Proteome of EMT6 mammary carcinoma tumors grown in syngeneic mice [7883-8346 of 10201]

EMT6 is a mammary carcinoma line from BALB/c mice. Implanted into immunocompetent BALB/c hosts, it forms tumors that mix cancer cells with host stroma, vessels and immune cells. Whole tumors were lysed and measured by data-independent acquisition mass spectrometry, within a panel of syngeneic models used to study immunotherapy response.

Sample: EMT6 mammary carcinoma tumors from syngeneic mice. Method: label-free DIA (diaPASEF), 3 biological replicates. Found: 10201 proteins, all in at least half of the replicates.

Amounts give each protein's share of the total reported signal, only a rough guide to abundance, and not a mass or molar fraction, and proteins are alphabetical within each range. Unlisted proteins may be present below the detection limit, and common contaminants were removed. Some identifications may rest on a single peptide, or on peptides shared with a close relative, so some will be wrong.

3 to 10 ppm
symbol	accession	protein
Abhd15	Q5F2F2	Protein ABHD15
Afap1l2	Q5DTU0	Actin filament-associated protein 1-like 2
Afg1l	Q3V384	AFG1-like ATPase
Akirin2	B1AXD8	Akirin-2
Akt3	Q9WUA6	RAC-gamma serine/threonine-protein kinase
Ammecr1l	Q8JZZ6	AMMECR1-like protein
Amy1	P00687	Alpha-amylase 1
Aph1c	Q9DCZ9	Putative gamma-secretase subunit APH-1C
Arel1	Q8CHG5	Apoptosis-resistant E3 ubiquitin protein ligase 1
Aurka	P97477	Aurora kinase A
B3gnt9	Q8VI16	UDP-GlcNAc:betaGal beta-1,3-N-acetylglucosaminyltransferase 9
Bicra	F8VPZ9	BRD4-interacting chromatin-remodeling complex-associated protein
Bloc1s6	Q9R0C0	Biogenesis of lysosome-related organelles complex 1 subunit 6
Bmpr1a	P36895	Bone morphogenetic protein receptor type-1A
Borcs8	Q9D6Y4	BLOC-1-related complex subunit 8
Cd101	A8E0Y8	Immunoglobulin superfamily member 2
Cldn13	Q9Z0S4	Claudin-13
Clec7a	Q6QLQ4	C-type lectin domain family 7 member A
Cln8	Q9QUK3	Protein CLN8
Cluap1	Q8R3P7	Clusterin-associated protein 1
Cmah	Q61419	Cytidine monophosphate-N-acetylneuraminic acid hydroxylase
Crlf2	Q8CII9	Cytokine receptor-like factor 2
Cyp2e1	Q05421	Cytochrome P450 2E1
Dmrta2	A2A9A2	Doublesex- and mab-3-related transcription factor A2
Dnah12	Q3V0Q1	Dynein axonemal heavy chain 12
Dop1b	Q3UHQ6	Protein DOP1B
Enpp2	Q9R1E6	Autotaxin
Ern1	Q9EQY0	Serine/threonine-protein kinase/endoribonuclease IRE1
Fbxo42	Q6PDJ6	F-box only protein 42
Fchsd2	Q3USJ8	F-BAR and double SH3 domains protein 2
Fcrla	Q920A9	Fc receptor-like A
Foxj2	Q9ES18	Forkhead box protein J2
Fut10	Q5F2L2	GDP-fucose protein O-fucosyltransferase 3
Glb1l	Q8VC60	Beta-galactosidase-1-like protein
Gna15	P30678	Guanine nucleotide-binding protein subunit alpha-15
Gpihbp1	Q9D1N2	Glycosylphosphatidylinositol-anchored high density lipoprotein-binding protein 1
Gramd1b	Q80TI0	Protein Aster-B
Gramd2b	Q6PEM6	GRAM domain-containing protein 2B
Grb14	Q9JLM9	Growth factor receptor-bound protein 14
Gstm4	Q8R5I6	Glutathione S-transferase Mu 4
Gzmb	P04187	Granzyme B(G,H)
Havcr2	Q8VIM0	Hepatitis A virus cellular receptor 2 homolog
Hic1	Q9R1Y5	Hypermethylated in cancer 1 protein
Hspb6	Q5EBG6	Heat shock protein beta-6
Hyal2	O35632	Hyaluronidase-2
Id3	P41133	DNA-binding protein inhibitor ID-3
Ift122	Q6NWV3	Intraflagellar transport protein 122 homolog
Il4r	P16382	Interleukin-4 receptor subunit alpha
Il6st	Q00560	Interleukin-6 receptor subunit beta
Ing2	Q9ESK4	Inhibitor of growth protein 2
Insig2	Q91WG1	Insulin-induced gene 2 protein
Ipcef1	Q5DU31	Interactor protein for cytohesin exchange factors 1
Iqcj-Schip1/Schip1	A0A088MLT8	IQCJ-SCHIP1 readthrough transcript protein
Kansl2	Q8BQR4	KAT8 regulatory NSL complex subunit 2
Kansl3	A2RSY1	KAT8 regulatory NSL complex subunit 3
Kif21b	Q9QXL1	Kinesin-like protein KIF21B
Knl1	Q66JQ7	Outer kinetochore KNL1 complex subunit KNL1
Lama5	Q61001	Laminin subunit alpha-5
Lipg	Q9WVG5	Endothelial lipase
Lrrc1	Q80VQ1	Leucine-rich repeat-containing protein 1
Map4k3	Q99JP0	Mitogen-activated protein kinase kinase kinase kinase 3
Mapk12	O08911	Mitogen-activated protein kinase 12
Mcrs1	Q99L90	Microspherule protein 1
Meis1	Q60954	Homeobox protein Meis1
Minar1	Q8K3V7	Major intrinsically disordered Notch2-binding receptor 1
Mnt	O08789	Max-binding protein MNT
Mto1	Q923Z3	5-taurinomethyluridine-[tRNA] synthase subunit MTO1, mitochondrial
Mtrfr	Q80VP5	Mitochondrial translation release factor in rescue
N4bp1	Q6A037	NEDD4-binding protein 1
Ncoa3	O09000	Nuclear receptor coactivator 3
Nlk	O54949	Serine/threonine-protein kinase NLK
Nrip2	Q9JHR9	Nuclear receptor-interacting protein 2
Nsun7	Q14AW5	Putative methyltransferase NSUN7
Obsl1	D3YYU8	Obscurin-like protein 1
P01881	P01881	Ig delta chain C region secreted form
Paat	Q9D2Q3	ATPase PAAT
Pamr1	Q8BU25	Inactive serine protease PAMR1
Pgk2	P09041	Phosphoglycerate kinase 2
Pkhd1l1	Q80ZA4	Fibrocystin-L
Pklr	P53657	Pyruvate kinase PKLR
Pnisr	A2AJT4	Arginine/serine-rich protein PNISR
Polr3k	Q9CQZ7	DNA-directed RNA polymerase III subunit RPC10
Ppp1r11	Q8K1L5	E3 ubiquitin-protein ligase PPP1R11
Prex1	Q69ZK0	Phosphatidylinositol 3,4,5-trisphosphate-dependent Rac exchanger 1 protein
Prkdc	P97313	DNA-dependent protein kinase catalytic subunit
Prkx	Q922R0	cAMP-dependent protein kinase catalytic subunit PRKX
Prl7d1	P04769	Prolactin-7D1
Prpf40b	Q80W14	Pre-mRNA-processing factor 40 homolog B
Psd3	Q2PFD7	PH and SEC7 domain-containing protein 3
Rbks	Q8R1Q9	Ribokinase
Rfx5	Q9JL61	DNA-binding protein Rfx5
Rgs3	Q9DC04	Regulator of G-protein signaling 3
Rrn3	B2RS91	RNA polymerase I-specific transcription initiation factor RRN3
Saysd1	Q8K190	SAYSvFN domain-containing protein 1
Sdc4	O35988	Syndecan-4
Selp	Q01102	P-selectin
Serpinb10	Q8K1K6	Serpin B10
Setd6	Q9CWY3	N-lysine methyltransferase SETD6
Sgtb	Q8VD33	Small glutamine-rich tetratricopeptide repeat-containing protein beta
Slc25a34	A2ADF7	Solute carrier family 25 member 34
Slc5a6	Q5U4D8	Sodium-dependent multivitamin transporter
Slc8a1	P70414	Sodium/calcium exchanger 1
Smim20	D3Z7Q2	Small integral membrane protein 20
Smpdl3a	P70158	Cyclic GMP-AMP phosphodiesterase SMPDL3A
Sncg	Q9Z0F7	Gamma-synuclein
Spc25	Q3UA16	Kinetochore protein Spc25
Srgap3	Q812A2	SLIT-ROBO Rho GTPase-activating protein 3
Stap1	Q9JM90	Signal-transducing adaptor protein 1
Stra6	O70491	Receptor for retinol uptake STRA6
Tbp	P29037	TATA-box-binding protein
Tgs1	Q923W1	Trimethylguanosine synthase
Tirap	Q99JY1	Toll/interleukin-1 receptor domain-containing adapter protein
Tm2d1	Q99MB3	TM2 domain-containing protein 1
Tmc6	Q7TN60	Transmembrane channel-like protein 6
Tnfrsf9	P20334	Tumor necrosis factor receptor superfamily member 9
Tnks	Q6PFX9	Poly [ADP-ribose] polymerase tankyrase-1
Tpgs1	Q99MS8	Tubulin polyglutamylase complex subunit 1
Txlng	Q8BHN1	Gamma-taxilin
Tyr	P11344	Tyrosinase
Usp45	Q8K387	Ubiquitin carboxyl-terminal hydrolase 45
Vgll4	Q80V24	Transcription cofactor vestigial-like protein 4
Wdr62	Q3U3T8	WD repeat-containing protein 62
Wnt10a	P70701	Protein Wnt-10a
Xpc	P51612	DNA repair protein complementing XP-C cells homolog
Zbtb33	Q8BN78	Transcriptional regulator Kaiso
Zgpat	Q8VDM1	Zinc finger CCCH-type with G patch domain-containing protein
Zhx2	Q8C0C0	Zinc fingers and homeoboxes protein 2
Znf787	Q8BIF9	Zinc finger protein 787

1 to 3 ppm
gene	accession	protein
Abcg1	Q64343	ATP-binding cassette sub-family G member 1
Acot4	Q8BWN8	Peroxisomal succinyl-coenzyme A thioesterase
Adamts2	Q8C9W3	A disintegrin and metalloproteinase with thrombospondin motifs 2
Adgrl2	Q8JZZ7	Adhesion G protein-coupled receptor L2
Ago3	Q8CJF9	Protein argonaute-3
Airim	Q499E6	AFG2-interacting ribosome maturation factor
Akap7	O55074	A-kinase anchor protein 7 isoform alpha
Alox15	P39654	Polyunsaturated fatty acid lipoxygenase ALOX15
Angpt1	O08538	Angiopoietin-1
Aoah	O35298	Acyloxyacyl hydrolase
Ap1s3	Q7TN05	AP-1 complex subunit sigma-3
Arf2	Q8BSL7	ADP-ribosylation factor 2
Arid5b	Q8BM75	AT-rich interactive domain-containing protein 5B
Armcx3	Q8BHS6	Armadillo repeat-containing X-linked protein 3
Arsk	Q9D2L1	Arylsulfatase K
Arv1	Q9D0U9	Protein ARV1
Atg13	Q91YI1	Autophagy-related protein 13
Atrip	Q8BMG1	ATR-interacting protein
Atrnl1	Q6A051	Attractin-like protein 1
Bdh1	Q80XN0	D-beta-hydroxybutyrate dehydrogenase, mitochondrial
Bnc2	Q8BMQ3	Zinc finger protein basonuclin-2
Btbd9	Q8C726	BTB/POZ domain-containing protein 9
Btnl9	Q8BJE2	Butyrophilin-like protein 9
C2cd2	E9Q3C1	C2 domain-containing protein 2
C9orf72	Q6DFW0	Guanine nucleotide exchange factor C9orf72 homolog
Camkmt	Q3U2J5	Calmodulin-lysine N-methyltransferase
Camsap2	Q8C1B1	Calmodulin-regulated spectrin-associated protein 2
Castor2	Q8CAB8	Cytosolic arginine sensor for mTORC1 subunit 2
Cbfa2t2	O70374	Protein CBFA2T2
Ccdc137	Q8R0K4	Coiled-coil domain-containing protein 137
Ccn4	O54775	CCN family member 4
Ccnd3	P30282	G1/S-specific cyclin-D3
Cd37	Q61470	Leukocyte antigen CD37
Cd3d	P04235	T-cell surface glycoprotein CD3 delta chain
Cd79a	P11911	B-cell antigen receptor complex-associated protein alpha chain
Cdc42ep2	Q8JZX9	Cdc42 effector protein 2
Cdc42ep4	Q9JM96	Cdc42 effector protein 4
Cdc42se2	Q8BGH7	CDC42 small effector protein 2
Cdca3	Q99M54	Cell division cycle-associated protein 3
Cdh1	P09803	Cadherin-1
Cdk10	Q3UMM4	Cyclin-dependent kinase 10
Cdk5rap2	Q8K389	CDK5 regulatory subunit-associated protein 2
Cdr2	P97817	Cerebellar degeneration-related protein 2
Cenpp	Q9CZ92	Centromere protein P
Cenpq	Q9CPQ5	Centromere protein Q
Cep20	Q9CZS3	Centrosomal protein 20
Cep76	Q0VEJ0	Centrosomal protein of 76 kDa
Cers4	Q9D6J1	Ceramide synthase 4
Chac2	Q9CQG1	Putative glutathione-specific gamma-glutamylcyclotransferase 2
Chd1l	Q9CXF7	Chromodomain-helicase-DNA-binding protein 1-like
Chsy3	Q5DTK1	Chondroitin sulfate synthase 3
Cib1	Q9Z0F4	Calcium and integrin-binding protein 1
Cilp	Q66K08	Cartilage intermediate layer protein 1
Cir1	Q9DA19	Corepressor interacting with RBPJ 1
Cldn1	O88551	Claudin-1
Cln3	Q61124	Battenin
Cop1	Q9R1A8	E3 ubiquitin-protein ligase COP1
Coq2	Q66JT7	4-hydroxybenzoate polyprenyltransferase, mitochondrial
Coq8a	Q60936	Atypical kinase COQ8A, mitochondrial
Cplane2	A2A825	Ciliogenesis and planar polarity effector 2
Crtc3	Q91X84	CREB-regulated transcription coactivator 3
Csf1	P07141	Macrophage colony-stimulating factor 1
Ctdsp2	Q8BX07	Carboxy-terminal domain RNA polymerase II polypeptide A small phosphatase 2
Ctla2a	P12399	Protein CTLA-2-alpha
Ctns	P57757	Cystinosin
Dcbld2	Q91ZV3	Discoidin, CUB and LCCL domain-containing protein 2
Dcp2	Q9CYC6	m7GpppN-mRNA hydrolase
Ddx55	Q6ZPL9	ATP-dependent RNA helicase DDX55
Ddx59	Q9DBN9	Probable ATP-dependent RNA helicase DDX59
Dennd11	Q3UHG7	DENN domain-containing protein 11
Dennd5a	Q6PAL8	DENN domain-containing protein 5A
Desi2	Q9D291	Deubiquitinase DESI2
Dgkq	Q6P5E8	Diacylglycerol kinase theta
Dhx40	Q6PE54	Probable ATP-dependent RNA helicase DHX40
Diaph3	Q9Z207	Protein diaphanous homolog 3
Dmac1	Q9CQ00	Distal membrane-arm assembly complex protein 1
Dmwd	Q08274	Dystrophia myotonica WD repeat-containing protein
Dnm3	Q8BZ98	Dynamin-3
Dop1a	Q8BL99	Protein DOP1A
Dpy19l3	Q71B07	Protein C-mannosyl-transferase DPY19L3
Dusp11	Q6NXK5	RNA/RNP complex-1-interacting phosphatase
Echdc3	Q9D7J9	Enoyl-CoA hydratase domain-containing protein 3, mitochondrial
Efcab14	Q8BGQ6	EF-hand calcium-binding domain-containing protein 14
Elf2	Q9JHC9	ETS-related transcription factor Elf-2
Elovl6	Q920L5	Very long chain fatty acid elongase 6
Enpep	P16406	Glutamyl aminopeptidase
Espl1	P60330	Separin
Ess2	O70279	Splicing factor ESS-2 homolog
Evc	P57680	EvC complex member EVC
Evc2	Q8K1G2	Limbin
Evi5	P97366	Ecotropic viral integration site 5 protein
Faap100	A2ACJ2	Fanconi anemia core complex-associated protein 100
Fam111a	Q9D2L9	Serine protease FAM111A
Fam20c	Q5MJS3	Extracellular serine/threonine protein kinase FAM20C
Fam89a	Q14BJ1	Protein FAM89A
Fbxl17	Q9QZN1	F-box/LRR-repeat protein 17
Fcn2	O70497	Ficolin-2
Fem1aa	Q9Z2G1	Protein fem-1 homolog A-A
Fhad1	A6PWD2	Forkhead-associated domain-containing protein 1
Flrt3	Q8BGT1	Leucine-rich repeat transmembrane protein FLRT3
Fnip1	Q68FD7	Folliculin-interacting protein 1
Fos	P01101	Protein c-Fos
Fosl1	P48755	Fos-related antigen 1
Foxo1	Q9R1E0	Forkhead box protein O1
Foxs1	Q61574	Forkhead box protein S1
Fra10ac1	Q8BP78	Protein FRA10AC1 homolog
Frmd4b	Q920B0	FERM domain-containing protein 4B
Frs2	Q8C180	Fibroblast growth factor receptor substrate 2
Fsaf1	Q8CIL4	40S small subunit processome assembly factor 1
Fsip2	A2ARZ3	Fibrous sheath-interacting protein 2
Fuca2	Q99KR8	Plasma alpha-L-fucosidase
G6pc3	Q6NSQ9	Glucose-6-phosphatase 3
Galnt16	Q9JJ61	Polypeptide N-acetylgalactosaminyltransferase 16
Ganc	Q8BVW0	Neutral alpha-glucosidase C
Gdpd5	Q640M6	Glycerophosphodiester phosphodiesterase domain-containing protein 5
Ghr	P16882	Growth hormone receptor
Gimap5/Gimap3	Q8BWF2	GTPase IMAP family member 5
Gmcl1	Q920G9	Germ cell-less protein-like 1
Gpatch4	Q3TFK5	G patch domain-containing protein 4
Gpr171	Q8BG55	G-protein coupled receptor 171
Gsta2	P10648	Glutathione S-transferase A2
H2ac20	Q64523	Histone H2A type 2-C
Hacd4	A2AKM2	Very-long-chain (3R)-3-hydroxyacyl-CoA dehydratase 4
Hace1	Q3U0D9	E3 ubiquitin-protein ligase HACE1
Hcar2	Q9EP66	Hydroxycarboxylic acid receptor 2
Hdac7	Q8C2B3	Histone deacetylase 7
Hdgfl3	Q9JMG7	Hepatoma-derived growth factor-related protein 3
Herpud1	Q9JJK5	Homocysteine-responsive endoplasmic reticulum-resident ubiquitin-like domain member 1 protein
Hexim1	Q8R409	Protein HEXIM1
Hhipl1	Q14DK5	HHIP-like protein 1
Hide1	Q75VT8	Protein HIDE1
Hivep2	Q3UHF7	Transcription factor HIVEP2
Hmga1	P17095	High mobility group protein HMG-I/HMG-Y
Homer2	Q9QWW1	Homer protein homolog 2
Hps1	O08983	BLOC-3 complex member HPS1
Icmt	Q9EQK7	Protein-S-isoprenylcysteine O-methyltransferase
Icoslg	Q9JHJ8	ICOS ligand
Ift172	Q6VH22	Intraflagellar transport protein 172 homolog
Igfbp6	P47880	Insulin-like growth factor-binding protein 6
Il17rd	Q8JZL1	Interleukin-17 receptor D
Il2rg	P34902	Cytokine receptor common subunit gamma
Il6ra	P22272	Interleukin-6 receptor subunit alpha
Ing4	Q8C0D7	Inhibitor of growth protein 4
Inmt	P40936	Indolethylamine N-methyltransferase
Itgb4	A2A863	Integrin beta-4
Itpripl2	Q3UV16	Inositol 1,4,5-trisphosphate receptor-interacting protein-like 2
Kat6a	Q8BZ21	Histone acetyltransferase KAT6A
Kcnj8	P97794	ATP-sensitive inward rectifier potassium channel 8
Kdm4b	Q91VY5	Lysine-specific demethylase 4B
Kdm5b	Q80Y84	Lysine-specific demethylase 5B
Kiaa1549	Q68FD9	UPF0606 protein KIAA1549
Kiaa1671	Q8BRV5	Uncharacterized protein KIAA1671
Kif18a	Q91WD7	Kinesin-like protein KIF18A
Klhdc2	Q4G5Y1	Kelch domain-containing protein 2
Klhl1	Q9JI74	Kelch-like protein 1
Klhl7	Q8BUL5	Kelch-like protein 7
Kmt2b	O08550	Histone-lysine N-methyltransferase 2B
Kyat1	Q8BTY1	Kynurenine--oxoglutarate transaminase 1
L3hypdh	Q9CXA2	Trans-L-3-hydroxyproline dehydratase
Lacc1	Q8BZT9	Purine nucleoside phosphorylase LACC1
Lats1	Q8BYR2	Serine/threonine-protein kinase LATS1
Layn	Q8C351	Layilin
Lin54	Q571G4	Protein lin-54 homolog
Lipt1	Q8VCM4	Lipoyl amidotransferase LIPT1, mitochondrial
Lix1l	Q8BQ89	LIX1-like protein
Lmtk2	Q3TYD6	Serine/threonine-protein kinase LMTK2
Lpin2	Q99PI5	Phosphatidate phosphatase LPIN2
Lrp5	Q91VN0	Low-density lipoprotein receptor-related protein 5
Lrp8	Q924X6	Low-density lipoprotein receptor-related protein 8
Lsm14b	Q8CGC4	Protein LSM14 homolog B
Lurap1l	Q8K2P1	Leucine rich adaptor protein 1-like
Lyset	Q8BH26	Lysosomal enzyme trafficking factor
Lzts2	Q91YU6	Leucine zipper putative tumor suppressor 2
Macir	Q8VEB3	Macrophage immunometabolism regulator
Map3k3	Q61084	Mitogen-activated protein kinase kinase kinase 3
Map3k6	Q9WTR2	Mitogen-activated protein kinase kinase kinase 6
Map4k2	Q61161	Mitogen-activated protein kinase kinase kinase kinase 2
Mapkap1	Q8BKH7	Target of rapamycin complex 2 subunit MAPKAP1
Marchf11	Q8CBH7	E3 ubiquitin-protein ligase MARCHF11
Marchf6	Q6ZQ89	E3 ubiquitin-protein ligase MARCHF6
Maz	P56671	Myc-associated zinc finger protein
Mettl15	Q9DCL4	12S rRNA N(4)-cytidine methyltransferase METTL15
Mettl21A	Q9CQL0	Protein N-lysine methyltransferase METTL21A
Mfsd12	Q3U481	Major facilitator superfamily domain-containing protein 12
Mfsd6	Q8CBH5	Major facilitator superfamily domain-containing protein 6
Mif4gd	Q3UBZ5	MIF4G domain-containing protein
Mink1	Q9JM52	Misshapen-like kinase 1
Mitf	Q08874	Microphthalmia-associated transcription factor
Mllt3	A2AM29	Protein AF-9
Mospd3	Q8BGG6	Motile sperm domain-containing protein 3
Mrs2	Q5NCE8	Magnesium transporter MRS2 homolog, mitochondrial
Msh3	P13705	DNA mismatch repair protein Msh3
Mtf1	Q07243	Metal regulatory transcription factor 1
Mtrf1l	Q8BJU9	Peptide chain release factor 1-like, mitochondrial
Nav3	Q80TN7	Neuron navigator 3
Ndst2	P52850	Bifunctional heparan sulfate N-deacetylase/N-sulfotransferase 2
Nebl	Q9DC07	LIM zinc-binding domain-containing Nebulette
Neu3	Q9JMH7	Sialidase-3
Nfkbie	O54910	NF-kappa-B inhibitor epsilon
Nostrin	Q6WKZ7	Nostrin
Nr4a3	Q9QZB6	Nuclear receptor subfamily 4 group A member 3
Nrbp2	Q91V36	Nuclear receptor-binding protein 2
Nsmaf	O35242	Protein FAN
Nudt7	Q99P30	Peroxisomal coenzyme A diphosphatase NUDT7
P4ha3	Q6W3F0	Prolyl 4-hydroxylase subunit alpha-3
Panx1	Q9JIP4	Pannexin-1
Pask	Q8CEE6	PAS domain-containing serine/threonine-protein kinase
Paxip1	Q6NZQ4	PAX-interacting protein 1
Pcnx3	Q8VI59	Pecanex-like protein 3
Pdcd7	Q9WTY1	Programmed cell death protein 7
Pip5k1b	P70181	Phosphatidylinositol 4-phosphate 5-kinase type-1 beta
Pkig	O70139	cAMP-dependent protein kinase inhibitor gamma
Pla2g6	P97819	85/88 kDa calcium-independent phospholipase A2
Plcd3	Q8K2J0	1-phosphatidylinositol 4,5-bisphosphate phosphodiesterase delta-3
Plekha3	Q9ERS4	Pleckstrin homology domain-containing family A member 3
Plxnb1	Q8CJH3	Plexin-B1
Pnpla2	Q8BJ56	Patatin-like phospholipase domain-containing protein 2
Pole4	Q9CQ36	DNA polymerase epsilon subunit 4
Polg2	Q9QZM2	DNA polymerase subunit gamma-2
Pomt1	Q8R2R1	Protein O-mannosyl-transferase 1
Pomt2	Q8BGQ4	Protein O-mannosyl-transferase 2
Ppp1r13b	Q62415	Apoptosis-stimulating of p53 protein 1
Ppp1r14c	Q8R4S0	Protein phosphatase 1 regulatory subunit 14C
Ppp2r3c	Q9JK24	Serine/threonine-protein phosphatase 2A regulatory subunit B'' subunit gamma
Prelid2	Q0VBB0	PRELI domain-containing protein 2
Prss57	Q14B24	Serine protease 57
Prxl2c	Q9D1A0	Peroxiredoxin-like 2C
Ptp4a1	Q63739	Protein tyrosine phosphatase type IVA 1
Ptpn18	Q61152	Tyrosine-protein phosphatase non-receptor type 18
Ptprs	B0V2N1	Receptor-type tyrosine-protein phosphatase S
Q8R092	Q8R092	Protein C1orf43 homolog
Q91WD4	Q91WD4	UPF0415 protein C7orf25 homolog
Q9CR55	Q9CR55	UPF0547 protein C16orf87 homolog
Q9D9H8	Q9D9H8	Mitochondrial protein C2orf69 homolog
Qpct	Q9CYK2	Glutaminyl-peptide cyclotransferase
Rab3a	P63011	Ras-related protein Rab-3A
Rad18	Q9QXK2	E3 ubiquitin-protein ligase RAD18
Rad54l	P70270	DNA repair and recombination protein RAD54-like
Raet1b	O08603	Retinoic acid early-inducible protein 1-beta
Ramac	Q9CQY2	RNA guanine-N7 methyltransferase activating subunit
Rfx3	P48381	Transcription factor RFX3
Rgma	Q6PCX7	Repulsive guidance molecule A
Rhbdf2	Q80WQ6	Inactive rhomboid protein 2
Rhobtb3	Q9CTN4	Rho-related BTB domain-containing protein 3
Ric8b	Q80XE1	Chaperone Ric-8B
Rnf130	Q8VEM1	E3 ubiquitin-protein ligase RNF130
Rnf141	Q99MB7	RING finger protein 141
Rnf216	P58283	E3 ubiquitin-protein ligase RNF216
Ror1	Q9Z139	Inactive tyrosine-protein kinase transmembrane receptor ROR1
Rpap2	Q8VC34	Putative RNA polymerase II subunit B1 CTD phosphatase Rpap2
Rufy4	Q3TYX8	RUN and FYVE domain-containing protein 4
Rusc2	Q80U22	AP-4 complex accessory subunit RUSC2
Scimp	Q3UU41	SLP adapter and CSK-interacting membrane protein
Sdhaf1	Q3U276	Succinate dehydrogenase assembly factor 1, mitochondrial
Sema4b	Q62179	Semaphorin-4B
Serac1	Q3U213	Protein SERAC1
Sesn2	P58043	Sestrin-2
Sesn3	Q9CYP7	Sestrin-3
Sfrp1	Q8C4U3	Secreted frizzled-related protein 1
Shprh	Q7TPQ3	E3 ubiquitin-protein ligase SHPRH
Siah1a	P61092	E3 ubiquitin-protein ligase SIAH1A
Slc25a44	Q8BGF9	Solute carrier family 25 member 44
Slc2a9	Q3T9X0	Solute carrier family 2, facilitated glucose transporter member 9
Slc36a4	Q8CH36	Neutral amino acid uniporter 4
Slc39a3	Q99K24	Zinc transporter ZIP3
Slc5a7	Q8BGY9	High affinity choline transporter 1
Slc7a8	Q9QXW9	Large neutral amino acids transporter small subunit 2
Slc9b2	Q5BKR2	Sodium/hydrogen exchanger 9B2
Slit3	Q9WVB4	Slit homolog 3 protein
Slpi	P97430	Antileukoproteinase
Smap	Q9R0P4	Small acidic protein
Smim14	Q91VT8	Small integral membrane protein 14
Smox	Q99K82	Spermine oxidase
Snrnp25	Q8VIK1	U11/U12 small nuclear ribonucleoprotein 25 kDa protein
Snx20	Q9D2Y5	Sorting nexin-20
Sp4	Q62445	Transcription factor Sp4
Spats2l	Q91WJ7	SPATS2-like protein
Spdl1	Q923A2	Protein Spindly
Spire1	Q52KF3	Protein spire homolog 1
Spp2	Q8K1I3	Secreted phosphoprotein 24
Sppl2b	Q3TD49	Signal peptide peptidase-like 2B
Srek1ip1	Q4V9W2	Protein SREK1IP1
Ssbp2	Q9CYZ8	Single-stranded DNA-binding protein 2
St6gal1	Q64685	Beta-galactoside alpha-2,6-sialyltransferase 1
Stk16	O88697	Serine/threonine-protein kinase 16
Ston2	Q8BZ60	Stonin-2
Stxbp4	Q9WV89	Syntaxin-binding protein 4
Supt20h	Q7TT00	Transcription factor SPT20 homolog
Svbp	Q99LQ4	Small vasohibin-binding protein
Tab3	Q571K4	TGF-beta-activated kinase 1 and MAP3K7-binding protein 3
Taf3	Q5HZG4	Transcription initiation factor TFIID subunit 3
Tbc1d2b	Q3U0J8	TBC1 domain family member 2B
Tcf20	Q9EPQ8	Transcription factor 20
Tcf4	Q60722	Transcription factor 4
Tead4	Q62296	Transcriptional enhancer factor TEF-3
Tent5a	D3Z5S8	Terminal nucleotidyltransferase 5A
Tfpt	Q3U1J1	TCF3 fusion partner homolog
Tgif1	P70284	Homeobox protein TGIF1
Thumpd2	Q9CZB3	U6 snRNA (guanine-N(2))-methyltransferase THUMPD2
Tlr8	P58682	Toll-like receptor 8
Tmem107	Q9CPV0	Transmembrane protein 107
Tmem143	Q8VD26	Transmembrane protein 143
Tmem185b	Q8R3R5	Transmembrane protein 185B
Tmem219	Q9D123	Insulin-like growth factor-binding protein 3 receptor
Tmem260	Q8BMD6	Protein O-mannosyl-transferase TMEM260
Tmem268	Q8R239	Transmembrane protein 268
Tnks2	Q3UES3	Poly [ADP-ribose] polymerase tankyrase-2
Traf1	P39428	TNF receptor-associated factor 1
Traf3ip1	Q149C2	TRAF3-interacting protein 1
Trappc6a	Q78XR0	Trafficking protein particle complex subunit 6A
Trem2	Q99NH8	Triggering receptor expressed on myeloid cells 2
Triap1	Q9D8Z2	TP53-regulated inhibitor of apoptosis 1
Trim2	Q9ESN6	Tripartite motif-containing protein 2
Trim34a	Q99PP6	E3 ubiquitin-protein ligase TRIM34A
Twist2	Q9D030	Twist-related protein 2
Ubiad1	Q9DC60	UbiA prenyltransferase domain-containing protein 1
Ubxn2b	Q0KL01	UBX domain-containing protein 2B
Unc5b	Q8K1S3	Netrin receptor UNC5B
Uqcc5	Q8C1Q6	Ubiquinol-cytochrome c reductase complex assembly factor 5
Usb1	Q91W78	U6 snRNA phosphodiesterase 1
Usp20	Q8C6M1	Ubiquitin carboxyl-terminal hydrolase 20
Usp28	Q5I043	Ubiquitin carboxyl-terminal hydrolase 28
Vnn3	Q9QZ25	Vascular non-inflammatory molecule 3
Vps13b	Q80TY5	Intermembrane lipid transfer protein VPS13B
Wdr19	Q3UGF1	WD repeat-containing protein 19
Whr1	Q9JHN8	Winged helix repair factor 1
Xpa	Q64267	DNA repair protein complementing XP-A cells homolog
Zbtb7b	Q64321	Zinc finger and BTB domain-containing protein 7B
Zc3h12c	Q5DTV4	Probable ribonuclease ZC3H12C
Zcchc7	B1AX39	Zinc finger CCHC domain-containing protein 7
Zfand1	Q8BFR6	AN1-type zinc finger protein 1
Zfyve19	Q9DAZ9	Abscission/NoCut checkpoint regulator
Znf319	Q9ERR8	Zinc finger protein 319
Znf467	Q8JZL0	Zinc finger protein 467
Znf768	Q8R0T2	Zinc finger protein 768
Zrsr2-ps1	Q64707	U2 small nuclear ribonucleoprotein auxiliary factor 35 kDa subunit-related protein 2-like